**Polar metabolites of quadriceps muscle in young adult female C57BL/6 mice**

Quadriceps muscles were dissected from 3-month-old female C57BL/6NCrl mice, snap frozen and extracted with cold methanol and water. The extracts were analysed by targeted negative-mode LC-MS/MS covering a panel of small polar metabolites. The quadriceps is a mostly fast, glycolytic skeletal muscle. The samples belong to a study of metabolic aging across twelve mouse organs.

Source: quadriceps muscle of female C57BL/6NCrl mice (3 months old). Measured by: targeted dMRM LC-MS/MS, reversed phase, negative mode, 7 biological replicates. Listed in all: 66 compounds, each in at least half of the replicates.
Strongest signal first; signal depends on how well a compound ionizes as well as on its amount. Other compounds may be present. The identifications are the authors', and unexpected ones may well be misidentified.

  Glycerol 3-phosphate
  Malic acid
  Taurine
  dGTP or ATP
  Glutathione
  Succinic acid
  NAD+
  Glutamic acid
  IMP
  Creatine
  Citric acid or Isocitric acid
  Lactic acid
  AMP or dGMP
  Aspartic acid
  Pantothenic acid
  2-Phosphoglyceric acid
  Glutathione disulfide
  Citramalic acid or 2-Hydroxyglutaric acid
  Fructose 1,6-bisphosphate
  ITP
  Phenylalanine
  3-Hydroxybutyric acid
  Phosphoenolpyruvic acid
  UTP
  Tryptophan
  Tyrosine
  Methionine
  Glutamine
  Malonic acid
  Carnitine
  5'-Methylthioadenosine
  NADH
  Pyruvic acid
  dTDP
  Threonine
  Serine
  Glyceric acid
  3-Methylpyruvic acid
  N-Acetylglucosamine 6-phosphate or N-Acetylglucosamine 1-phosphate
  Histidine
  Creatinine
  Salicylic acid
  Citrulline
  Allantoin
  Maleic acid
  Arginine
  2-Aminoadipic acid
  S-Adenosylhomocysteine
  CTP
  Sphinganine
  trans-4-Hydroxyproline
  cAMP
  FAD
  Pyridoxal 5'-phosphate
  Asparagine
  Adipic acid or Methylglutaric acid or 2,2-Dimethylsuccinic acid
  NADP+
  4-Hydroxybenzoic acid
  Phosphocreatine
  Adenine
  GTP
  Deoxyuridine
  Kynurenine
  Proline
  Argininosuccinic acid
  Leucine or Isoleucine

Glycerol 3-phosphate leads the list, with ATP (or dGTP), IMP, creatine, lactate and glycolytic intermediates such as 2-phosphoglycerate and fructose 1,6-bisphosphate prominent, as fits fast glycolytic muscle. IMP comes from AMP deamination, which is very active in skeletal muscle. Phosphocreatine gives only a weak signal, so its rank here should not be read as its true pool size.